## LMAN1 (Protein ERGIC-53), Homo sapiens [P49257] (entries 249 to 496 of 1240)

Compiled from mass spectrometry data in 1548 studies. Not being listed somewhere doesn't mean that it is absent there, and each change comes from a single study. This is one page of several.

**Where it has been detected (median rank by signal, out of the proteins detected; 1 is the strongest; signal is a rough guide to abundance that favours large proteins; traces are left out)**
- KG-1 cells — #660 of 6000 (1 study)
- MFM223 and MDA-MB-231 cells — #720 of 6900 (1 study)
- MOLT-16 cells — #500 of 3400 (1 study)
- dermal lymphatic endothelial cells — #590 of 4600 (1 study)
- A549-ACE2 cells (Homo sapiens with Severe acute respiratory syndrome-related coronavirus) — #650 of 5700 (1 study)
- trophectoderm-like cells — #800 of 8600 (1 study)
- MAST109 cells — #810 of 8700 (1 study)
- pleura — #650 of 5500 (1 study)
- nasal epithelium ALI culture — #570 of 4300 (1 study)
- anterior lens capsule — #640 of 5500 (1 study)
- BPH1 cells — #350 of 1600 (1 study)
- decidua — #380 of 1900 (1 study)
- HD-MB03 cells — #570 of 4300 (2 studies, 410 to 740)
- vertebra — #660 of 5700 (1 study)
- lung alveoli — #360 of 1700 (1 study)
- stem cell-derived cardiomyocyte aggregates — #550 of 4000 (1 study)
- mature monocyte-derived dendritic cells (Homo sapiens with human herpesvirus 1) — #540 of 3800 (1 study)
- HFF-1 cells — #600 of 4700 (4 studies, 300 to 980)
- HEL92.1.7 cells — #670 of 5800 (1 study)
- HPB-ALL cells — #500 of 3200 (1 study)
- P12-ICHIKAWA cells — #510 of 3300 (1 study)
- bile duct — #460 of 2800 (2 studies, 320 to 610)
- breast tumor — #500 of 3200 (9 studies, middle half 400 to 640)
- HUVEC — #690 of 6000 (7 studies, 290 to 950)
- A-498 cells — #650 of 5300 (2 studies, 630 to 670)
- muscle-tendon tissue — #490 of 3000 (1 study)
- retinal pigment epithelium — #750 of 7100 (1 study)
- pancreatic duct-like organoids — #640 of 5200 (2 studies, 400 to 880)
- NCI-H1650 cells — #520 of 3300 (1 study)
- hepatocyte-like cells — #510 of 3300 (1 study)
- small intestine epithelium — #270 of 890 (1 study)
- D283 Med cells — #880 of 9600 (1 study)
- colorectal cancer organoids — #710 of 6200 (3 studies, 430 to 1200)
- 293T cells (Homo sapiens with Severe acute respiratory syndrome coronavirus 2) — #780 of 7600 (1 study)
- Kasumi-1 cells — #600 of 4500 (3 studies, 380 to 1900)
- SaOS-2 cells — #660 of 5400 (2 studies, 380 to 940)
- monocyte-derived mature dendritic cells (Homo sapiens with Human alphaherpesvirus 2) — #560 of 3900 (1 study)
- MD55A3 cells — #790 of 7700 (1 study)
- SK-OV-3 cells — #600 of 4400 (4 studies, 370 to 1400)
- 1BR3-hTERT cells — #780 of 7400 (1 study)
- colorectal adenoma — #650 of 5200 (2 studies, 590 to 720)
- NCI-H2030 cells — #680 of 5600 (2 studies, 640 to 730)
- OCI-AML2 cells — #660 of 5200 (2 studies, 650 to 670)
- HUVEC-CS cells — #700 of 5900 (1 study)
- A549-ACE2 cells — #690 of 5700 (3 studies, 380 to 900)
- HFFF2 cells — #750 of 6700 (1 study)
- MNT-1 cells — #690 of 5800 (2 studies, 520 to 870)
- left ventricle myocardium — #470 of 2700 (1 study)
- blood outgrowth endothelial cells — #840 of 8300 (1 study)
- NCH82 cells — #470 of 2600 (1 study)
- myospheres — #460 of 2500 (1 study)
- K562 cells — #710 of 5900 (23 studies, middle half 540 to 1400)
- HCC38 cells — #290 of 960 (1 study)
- monocyte-derived mature dendritic cells (Homo sapiens with Human alphaherpesvirus 1) — #580 of 3900 (1 study)
- NCI-H1975 cells — #690 of 5500 (2 studies, 660 to 710)
- bone marrow — #570 of 3800 (2 studies, 570 to 580)
- KM12C cells — #760 of 6800 (1 study)
- NCI-H929 cells — #860 of 8500 (1 study)
- foreskin fibroblasts — #510 of 3000 (3 studies, 490 to 570)
- HAP1 cells — #780 of 7000 (12 studies, middle half 570 to 1400)
- MCF7 and T47D cells — #800 of 7400 (1 study)
- OCI-AML3 cells — #620 of 4300 (3 studies, 490 to 770)
- TEX cells — #770 of 6800 (1 study)
- Ishikawa cells — #690 of 5400 (2 studies, 490 to 890)
- VL-17A cells — #740 of 6100 (1 study)
- LOUCY cells — #570 of 3600 (1 study)
- left atrium — #690 of 5300 (1 study)
- SD-1 cells — #720 of 5700 (1 study)
- colon — #620 of 4300 (8 studies, middle half 330 to 700)
- brainstem organoids — #520 of 3000 (1 study)
- KBM-7 cells — #830 of 7500 (1 study)
- occipital artery — #620 of 4200 (1 study)
- Mast97 cells — #890 of 8700 (1 study)
- proximal colon — #380 of 1600 (1 study)
- BxPC-3 cells — #550 of 3300 (3 studies, 480 to 560)
- THP-1 cells (Homo sapiens with Mycobacterium marinum) — #530 of 3100 (1 study)
- myoblasts — #500 of 2700 (2 studies, 490 to 510)
- melanoma tumor — #500 of 2700 (1 study)
- H1299 cells — #830 of 7300 (3 studies, 500 to 970)
- SIG-M5 cells — #740 of 5800 (1 study)
- LNCaP cells — #680 of 5000 (8 studies, middle half 610 to 770)
- outer annulus fibrosus — #380 of 1500 (1 study)
- TIG-3 cells — #790 of 6700 (1 study)
- SCC-25 cells — #550 of 3300 (1 study)
- iPSC-derived skeletal muscle cells — #330 of 1200 (1 study)
- U-87 MG cells — #700 of 5200 (4 studies, 280 to 1200)
- CD4+ T cells — #700 of 5200 (4 studies, 260 to 1400)
- IMR-32 cells — #550 of 3200 (1 study)
- RERF-LC-KJ cells — #560 of 3300 (1 study)
- T-REx-293 cells — #820 of 7100 (2 studies, 680 to 980)
- synovial membrane — #820 of 7000 (1 study)
- 92-1 cells — #530 of 2900 (1 study)
- epithelium overlying fibroblastic foci — #490 of 2500 (1 study)
- HMEC-1 cells — #570 of 3300 (1 study)
- SKM-1 cells — #770 of 6000 (1 study)
- OMM2.5 cells — #570 of 3400 (1 study)
- type 2 skeletal muscle fibers — #430 of 1900 (1 study)
- AML cells — #760 of 5800 (4 studies, 490 to 1400)
- Hs 578T cells — #750 of 5600 (2 studies, 200 to 1300)
- LS1034 cells — #880 of 7900 (1 study)
- BT-549 cells — #770 of 5900 (4 studies, 410 to 1800)
- liver endothelial cells — #920 of 8400 (1 study)
- LGG275 astrocytoma cells — #730 of 5300 (1 study)
- HLE-B3 cells — #680 of 4600 (1 study)
- pancreatic stellate cells — #650 of 4200 (1 study)
- PSN1 cells — #950 of 8900 (1 study)
- EA.hy926 cells — #900 of 7900 (2 studies, 500 to 1300)
- Hep3B2.1-7 cells — #820 of 6600 (1 study)
- C-28/I2 cells — #630 of 3800 (1 study)
- low-grade serous ovarian cancer cells — #590 of 3400 (1 study)
- head and neck squamous cell carcinoma tumor — #980 of 9200 (1 study)
- NCI-H292 cells — #460 of 2000 (1 study)
- EGI-1 cells — #780 of 5800 (1 study)
- pelvis — #760 of 5400 (1 study)
- Ewing sarcoma xenograft tumors (Homo sapiens with Mus musculus) — #770 of 5600 (1 study)
- lymphoma cell lines — #980 of 9100 (1 study)
- hESC-derived organoids — #870 of 7200 (1 study)
- cartilage chondrocytes — #570 of 3100 (1 study)
- choroid plexus organoids — #820 of 6300 (1 study)
- thoracic aorta — #850 of 6800 (1 study)
- stem cell-derived islets — #710 of 4700 (1 study)
- nasal mucosa — #510 of 2400 (2 studies, 300 to 720)
- bone marrow mesenchymal progenitor cells — #610 of 3500 (1 study)
- RS4;11 cells — #800 of 5800 (1 study)
- HFF cells infected with parasites (Toxoplasma gondii with Homo sapiens) — #670 of 4000 (1 study)
- DU145 cells — #830 of 6200 (2 studies, 470 to 1200)
- jejunal enterocytes — #830 of 6200 (1 study)
- MIA PaCa-2 cells — #750 of 5100 (13 studies, middle half 550 to 820)
- brown adipocytes — #580 of 3100 (1 study)
- fibroblastic foci — #470 of 2000 (2 studies, 320 to 620)
- DLD-1 cells — #650 of 3800 (9 studies, middle half 470 to 880)
- Jurkat cells — #790 of 5600 (19 studies, middle half 610 to 1300)
- U2OS cells — #740 of 4800 (20 studies, middle half 630 to 1200)
- HSB-2 cells — #610 of 3300 (1 study)
- 293T cells — #780 of 5400 (2 studies)
- Ramos cells — #720 of 4500 (5 studies, 240 to 1700)
- LPS141 cells — #870 of 6600 (1 study)
- AC16 cells — #860 of 6500 (2 studies, 680 to 1000)
- cardiac endothelial cells — #980 of 8400 (1 study)
- QBI-293 cells — #890 of 7000 (1 study)
- HEK293 cells — #810 of 5700 (50 studies, middle half 540 to 1000)
- HPAF-II cells — #560 of 2700 (3 studies, 530 to 640)
- PL-21 cells — #810 of 5700 (1 study)
- lung — #620 of 3400 (9 studies, middle half 560 to 720)
- induced neurons — #820 of 5900 (5 studies, 370 to 890)
- BJ-5ta cells — #860 of 6400 (1 study)
- pancreatic tumor stroma — #470 of 1900 (1 study)
- MCF10A cells — #720 of 4500 (10 studies, middle half 600 to 910)
- HT-1080 cells — #760 of 5000 (5 studies, 460 to 840)
- BT-20 cells — #840 of 6000 (2 studies, 750 to 920)
- ACH-3P cells — #550 of 2600 (1 study)
- HFFF-TERT fibroblasts (Homo sapiens with Human betaherpesvirus 5) — #900 of 7000 (2 studies, 820 to 990)
- glioblastoma cells — #860 of 6400 (5 studies, 400 to 990)
- PNT1A cells — #790 of 5300 (1 study)
- glioblastoma stem cells — #590 of 2900 (2 studies, 430 to 740)
- KARPAS-45 cells — #630 of 3400 (1 study)
- HBEC3-KT cells — #740 of 4600 (1 study)
- ECRF24 cells — #630 of 3300 (1 study)
- U937 cells — #800 of 5400 (6 studies, 520 to 1100)
- endothelial colony forming cells — #1000 of 8300 (1 study)
- aortic endothelial cells — #860 of 6100 (2 studies, 680 to 1000)
- right atrial appendage — #690 of 3900 (1 study)
- intracellular in epithelial cells (Pseudomonas aeruginosa with Homo sapiens) — #720 of 4200 (1 study)
- midbrain organoids — #730 of 4400 (2 studies, 340 to 1100)
- blood — #640 of 3400 (1 study)
- SKOV3-IP1 cells — #880 of 6300 (1 study)
- testicular peritubular cells — #560 of 2600 (2 studies, 440 to 670)
- fibroblasts (Homo sapiens with Murine respirovirus) — #950 of 7300 (1 study)
- Flp-In T-REx 293 cells — #1000 of 8300 (1 study)
- leukemic stem/progenitor cells — #980 of 7800 (1 study)
- NUGC cells — #530 of 2200 (1 study)
- HFFF-TERT fibroblasts (Homo sapiens with Vaccinia virus) — #930 of 6900 (2 studies, 630 to 1200)
- diffuse intrinsic pontine glioma cells — #690 of 3800 (1 study)
- CD34+ bone marrow cells — #720 of 4100 (1 study)
- platelets — #620 of 3100 (7 studies, 270 to 1100)
- epidermal keratinocytes — #610 of 2900 (3 studies, 370 to 1300)
- colon mucosa — #690 of 3700 (4 studies, 320 to 1200)
- macrophages — #680 of 3600 (2 studies, 230 to 1100)
- SW1463 cells — #1000 of 8600 (1 study)
- MV4-11 cells — #900 of 6300 (6 studies, 620 to 1400)
- activated CD4+ T cells — #660 of 3400 (1 study)
- SK-N-SH cells (Homo sapiens with Severe acute respiratory syndrome coronavirus 2) — #770 of 4600 (1 study)
- monocyte-derived macrophages — #700 of 3900 (10 studies, middle half 530 to 1000)
- monocytes (Homo sapiens with Zika virus) — #600 of 2800 (1 study)
- SK-N-SH cells — #650 of 3300 (1 study)
- fibroblasts (Homo sapiens with human cytomegalovirus) — #920 of 6600 (1 study)
- iPSC-derived microglia — #780 of 4800 (4 studies, 640 to 2100)
- iPSC-derived retinal pigment epithelium — #990 of 7600 (1 study)
- RC-K8 cells — #1000 of 7800 (1 study)
- SH-SY5Y cells — #960 of 7100 (15 studies, middle half 860 to 1200)
- THP-1 cells — #760 of 4400 (18 studies, middle half 560 to 990)
- C1R cells — #540 of 2200 (1 study)
- A375 cells — #850 of 5600 (14 studies, middle half 660 to 1100)
- HFFF-TERT fibroblasts — #950 of 6900 (2 studies, 740 to 1200)
- SK-MEL-147 cells — #1000 of 8000 (1 study)
- SUM159PT cells — #850 of 5600 (6 studies, 430 to 2200)
- SEM cells — #1000 of 8100 (1 study)
- PC-3 and PC-3M cells — #590 of 2600 (1 study)
- NCI-H23 cells — #850 of 5400 (2 studies, 320 to 1400)
- DKFZ-BT40 cells — #870 of 5600 (1 study)
- SK-N-SH cells (Homo sapiens with West Nile virus) — #650 of 3200 (1 study)
- 786-O cells — #540 of 2200 (1 study)
- cortical organoids — #810 of 4900 (4 studies, 720 to 880)
- Caco-2 cells — #810 of 4900 (6 studies, 480 to 1700)
- NB4 cells — #820 of 4900 (2 studies, 720 to 910)
- THP-1 cells (Homo sapiens with Semliki Forest virus) — #820 of 4900 (1 study)
- HepaRG cells — #550 of 2200 (3 studies, 520 to 600)
- SW1710 cells — #590 of 2500 (1 study)
- right atrium — #850 of 5200 (2 studies, 680 to 1000)
- organotypic epidermis — #960 of 6700 (1 study)
- EOL-1 cells — #900 of 5900 (1 study)
- tear fluid — #570 of 2400 (5 studies, 280 to 1100)
- MDA-MB-231 cells — #780 of 4500 (35 studies, middle half 600 to 1100)
- HT-29 cells — #990 of 7100 (6 studies, 600 to 1400)
- iPSC-derived neurons — #950 of 6600 (5 studies, 930 to 1100)
- glioblastoma tumor — #660 of 3100 (1 study)
- melanoma — #1000 of 7300 (3 studies, 900 to 1600)
- AC16 cells (Homo sapiens with Severe acute respiratory syndrome coronavirus 2) — #780 of 4400 (1 study)
- SK-N-SH cells (Homo sapiens with Japanese encephalitis virus) — #670 of 3200 (1 study)
- induced pluripotent stem cells — #990 of 7000 (20 studies, middle half 790 to 1100)
- LUHMES cells — #820 of 4700 (2 studies, 440 to 1200)
- Huh7 cells (Homo sapiens with Dengue virus) — #510 of 1800 (1 study)
- brain microvascular endothelial cells — #830 of 4900 (5 studies, 600 to 1100)
- differentiated neural progenitor cells — #920 of 5900 (1 study)
- brain endothelial cells — #1100 of 8500 (1 study)
- KM12L4a cells — #900 of 5600 (1 study)
- ileal surface epithelium — #390 of 1100 (1 study)
- iPSC-derived macrophages — #810 of 4500 (4 studies, 670 to 1000)
- peripheral blood mononuclear cells — #950 of 6100 (4 studies, 620 to 1200)
- 2102Ep cells — #690 of 3200 (1 study)
- aortic valve — #750 of 3800 (1 study)
- OCI-AML5 cells — #930 of 5900 (1 study)
- ALL-SIL cells — #700 of 3300 (1 study)
- podocytes — #630 of 2700 (2 studies, 430 to 830)
- HK-2 cells (Homo sapiens with Severe acute respiratory syndrome coronavirus 2) — #800 of 4300 (1 study)
- skeletal muscle myotubes — #720 of 3400 (2 studies, 630 to 800)
- 1411H cells — #560 of 2100 (1 study)
- HCT-15 cells — #940 of 5900 (2 studies, 930 to 960)
- low-density neutrophils — #700 of 3200 (1 study)
- umbilical vein endothelial cells — #790 of 4100 (6 studies, 470 to 1300)
- lung airway cells — #480 of 1500 (1 study)
- liver metastasis — #1000 of 7000 (1 study)
- small airway — #640 of 2600 (1 study)
- luminal progenitor cells — #950 of 5800 (1 study)
- A549 cells (Homo sapiens with Influenza A virus) — #1000 of 7100 (4 studies, 760 to 1100)
- pancreatic stroma — #560 of 2000 (1 study)
- MOLM-13 cells — #870 of 4800 (4 studies, 400 to 1200)
- pancreatic cancer cell lines — #740 of 3500 (1 study)